== Caenorhabditis elegans trpa-1 (Transient receptor potential cation channel subfamily A member 1 homolog) ==

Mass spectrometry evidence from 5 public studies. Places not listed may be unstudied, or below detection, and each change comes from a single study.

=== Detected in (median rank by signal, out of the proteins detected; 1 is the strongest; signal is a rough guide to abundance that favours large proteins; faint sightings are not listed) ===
young adult	no. 2800 of 5400 (1 study)
L4 larva	no. 3700 of 6000 (1 study)

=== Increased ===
day 6 vs day 0, wild type [insoluble protein aggregates from Caenorhabditis elegans]: 4-fold (n=3)

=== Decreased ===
metformin (100 mM) vs untreated, in wild-type worms [whole wild-type Caenorhabditis elegans worms grown on E. coli]: 1.8-fold (n=3)

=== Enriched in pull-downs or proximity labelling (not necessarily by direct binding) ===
SUTU-7::TurboID pull-down vs SEC-61.B TurboID control [streptavidin pull-downs of biotinylated proteins from whole L4/young adult Caenorhabditis elegans MP3 strain]: 5.8-fold (n=3)
SUTU-7::TurboID pull-down in maco-1 mutant vs SEC-61.B TurboID control [streptavidin pull-downs of biotinylated proteins from whole L4/young adult Caenorhabditis elegans MP3 strain]: 9.1-fold (n=3)